# Fibp Acidic fibroblast growth factor intracellular-binding protein in Mus musculus

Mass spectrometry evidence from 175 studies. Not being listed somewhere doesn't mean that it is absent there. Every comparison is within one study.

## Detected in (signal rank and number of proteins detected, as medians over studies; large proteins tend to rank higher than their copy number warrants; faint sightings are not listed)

IMG microglial cells — no. 1100 of 8100 (1 study)
primary neurons — no. 1500 of 9200 (1 study)
muscle stem cells — no. 1400 of 6900 (1 study)
pancreatic islets — no. 1800 of 8500 (2 studies, 560 to 3000)
immortalized macrophages — no. 1600 of 4900 (1 study)
γδT17 cells — no. 2000 of 6100 (1 study)
T-cell blasts — no. 1800 of 4100 (1 study)
lens fiber cells — no. 1400 of 2300 (1 study)
spermatocytes — no. 2500 of 7000 (1 study)
striatum — no. 2600 of 7200 (4 studies, 2000 to 3800)
prefrontal cortex — no. 2500 of 6200 (3 studies, 2500 to 3200)
Hepa 1-6 cells — no. 2900 of 7800 (1 study)
thalamus — no. 3300 of 8800 (1 study)
late 2-cell embryo — no. 2600 of 5200 (2 studies, 2300 to 2800)
cortical neurons — no. 3100 of 7300 (2 studies, 2900 to 3200)
neural retina — no. 2900 of 6200 (2 studies, 2300 to 3500)
spinal cord stem cell cultures — no. 2600 of 4900 (1 study)
bone marrow inflammatory monocytes — no. 3000 of 6700 (1 study)
blood myeloid cells — no. 2900 of 6000 (1 study)
retina — no. 2800 of 5400 (4 studies, 2500 to 3400)
brain — no. 3100 of 6600 (21 studies, middle half 2700 to 3500)
oocytes — no. 2300 of 3800 (2 studies, 2200 to 2500)
full-grown oocytes — no. 2500 of 4200 (1 study)
corpus callosum — no. 2700 of 5100 (2 studies, 2700 to 2800)
Ba/F3 cells — no. 2700 of 4900 (1 study)
colon epithelial cells — no. 3300 of 7300 (2 studies, 2800 to 3700)
small intestine — no. 2800 of 5200 (1 study)
MII oocytes — no. 2800 of 5200 (2 studies, 2600 to 3000)
spermatogonia — no. 3300 of 7300 (1 study)
bone marrow-derived macrophages — no. 3500 of 7800 (1 study)
cerebellum — no. 3300 of 6700 (4 studies, 2700 to 3700)
hippocampal neurons — no. 3500 of 7300 (2 studies, 2900 to 4100)
Th17 cells — no. 3200 of 6000 (1 study)
mini-oocytes — no. 3200 of 6000 (1 study)
bone marrow pro/pre-B cells — no. 2700 of 4200 (1 study)
hypothalamus — no. 3500 of 6700 (4 studies, 2100 to 4100)
late 1-cell embryo — no. 3100 of 5200 (2 studies, 2900 to 3200)
round spermatids — no. 3500 of 7000 (1 study)
hematopoietic progenitor cells — no. 3400 of 6600 (1 study)
brain endothelial cells — no. 3600 of 7200 (1 study)
Th2 cells — no. 3600 of 7200 (2 studies, 3500 to 3800)
spinal cord macrophages — no. 3900 of 8400 (1 study)
hippocampus — no. 3100 of 5300 (21 studies, middle half 2800 to 3500)
nucleus accumbens — no. 3200 of 5400 (1 study)
stomach — no. 3800 of 7400 (2 studies, 3300 to 4300)
lung neutrophils — no. 2900 of 4200 (1 study)
CD4+ T cells — no. 3800 of 7100 (5 studies, 3200 to 4800)
liver — no. 4000 of 7800 (6 studies, 2600 to 7400)
embryonic stem cells — no. 3700 of 6800 (6 studies, 1700 to 4400)
NIH-3T3 cells — no. 3700 of 6800 (3 studies, 3100 to 4500)
neural progenitor cells — no. 3600 of 6300 (1 study)
subcutaneous adipose tissue — no. 4300 of 8700 (1 study)
AML cells — no. 3500 of 5600 (1 study)
mast cells — no. 3800 of 6600 (1 study)
kidney — no. 3500 of 5600 (4 studies, 1400 to 4100)
cerebral cortex — no. 3900 of 6800 (7 studies, 1900 to 4600)
glomeruli — no. 4700 of 9700 (1 study)
dorsal root ganglion — no. 4500 of 8800 (2 studies, 4500 to 4600)
visceral adipose tissue — no. 4500 of 8700 (1 study)
B cells — no. 4000 of 7000 (2 studies, 4000 to 4100)
heart — no. 3700 of 5900 (1 study)
B16-F10 cells — no. 4200 of 7400 (1 study)
ileum — no. 3800 of 6100 (1 study)
bone marrow — no. 4300 of 7600 (2 studies, 4000 to 4600)
large intestine — no. 4200 of 7300 (1 study)
CD8+ T cells — no. 4200 of 7100 (5 studies, 4000 to 4400)
embryonic cerebral cortex — no. 3900 of 6200 (2 studies, 3700 to 4100)
spleen — no. 4500 of 8200 (6 studies, 2800 to 5700)
proximal colon — no. 3900 of 5900 (1 study)
distal colon — no. 3900 of 6000 (1 study)
testis — no. 4500 of 7800 (4 studies, 3300 to 5000)
T cells — no. 4400 of 7400 (1 study)
colon — no. 5000 of 8800 (3 studies, 4400 to 5500)
pancreas — no. 4800 of 7900 (1 study)
intestinal epithelial cells — no. 4600 of 7300 (1 study)
lung — no. 4500 of 6800 (4 studies, 3100 to 5400)
brown adipose tissue — no. 4900 of 7900 (1 study)
peritoneal macrophages — no. 4600 of 6800 (1 study)
microglia — no. 4800 of 7400 (3 studies, 3700 to 5700)
thymus — no. 5000 of 8000 (1 study)
embryonic fibroblasts — no. 4700 of 6700 (3 studies, 4100 to 5100)
ML-1 cells — no. 4800 of 7000 (1 study)
forebrain — no. 5100 of 7600 (1 study)
somites — no. 5100 of 7500 (1 study)
kidney glomerulus — no. 5600 of 8800 (1 study)
anterior presomitic mesoderm — no. 5200 of 7500 (1 study)
posterior presomitic mesoderm — no. 5400 of 7800 (1 study)
fibroblasts — no. 5500 of 7900 (1 study)

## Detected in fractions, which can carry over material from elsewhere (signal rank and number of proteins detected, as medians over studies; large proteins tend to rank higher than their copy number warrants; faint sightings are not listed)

cerebral cortex, synaptoneurosomes — no. 1900 of 8600 (1 study)

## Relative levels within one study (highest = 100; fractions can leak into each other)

brain 100, small intestine 63, spleen 38, bone marrow 38, down to subcutaneous white adipose tissue 21
dorsal spinal cord 100, dorsal root ganglion 63, paw skin 56, sciatic nerve 49

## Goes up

cytoplasmic fraction of livers from 3-month-old C57BL/6 mice; hepatocyte-specific Atg7 knockout vs control: 5x
cytoplasmic fraction of livers from 3-month-old C57BL/6 mice; hepatocyte Atg7 knockout with p62 S351A vs control: 4.7x
oocytes isolated from mouse ovaries; postnatal day 5 vs day 2: 2.8x (n=6)

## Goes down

primary B cells from mouse lymph nodes; activated vs naive: 2.5x (n=3)
B cells purified from lymph nodes of adult C57BL/6 mice; anti-CD40 + IL-4 (40 h) vs naive: 1.7x (n=3)
B cells purified from lymph nodes of adult C57BL/6 mice; anti-IgM (40 h) vs naive: 1.6x (n=3)
B cells purified from lymph nodes of adult C57BL/6 mice; anti-IgM + anti-CD40 + IL-4 (40 h) vs naive: 1.7x (n=3)
B cells purified from lymph nodes of adult C57BL/6 mice; anti-IgM + IL-4 (40 h) vs naive: 1.9x (n=3)
EpCAM+ colonic epithelial cells sorted from distal colon of C57BL/6 mice; wild-type C. rodentium-attached cells (6 dpi) vs uninfected: 1.5x (n=3)
EpCAM+ colonic epithelial cells sorted from distal colon of C57BL/6 mice; CRM12 C. rodentium-attached cells (6 dpi) vs uninfected: 1.5x (n=3)
mouse embryonic stem cells (E14TG2a) differentiated towards epiblast-like cells; 48 h of epiblast-like cell induction vs untreated: 1.6x (n=4)
mouse RAW264.7 macrophage cell line; IFN-γ and LPS (24 h) vs untreated: 2.5x (n=3, technical repeats)

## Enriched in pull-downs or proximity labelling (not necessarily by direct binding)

immunoprecipitates from E11.5 mouse embryos; IFT140 pull-down vs GFP control pull-down, in wild-type embryos: quantified only in WT IFT140 IP (n=6)
immunoprecipitates from E11.5 mouse embryos; IFT140 pull-down vs GFP control pull-down, in Wdr35 knockout embryos: quantified only in KO IFT140 IP (n=6)

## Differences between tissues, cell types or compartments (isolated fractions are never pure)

Mus musculus; dorsal spinal cord vs dorsal root ganglia: 1.6x higher (n=6)
Mus musculus; kidney vs brain: 2.7x lower (n=2)
Mus musculus; liver vs brain: 2.6x lower (n=2)
Mus musculus; pDC vs cDC1: quantified only in pDC (n=4)
Mus musculus T-cell blasts; TIS vs parental cell lysate: 1.5x higher (n=3)
Mus musculus T-cell blasts; exosomes vs parental cell lysate: 3.5x higher (n=3)
Mus musculus T-cell blasts; TIS vs parental cell lysate: 3.5x higher (n=3)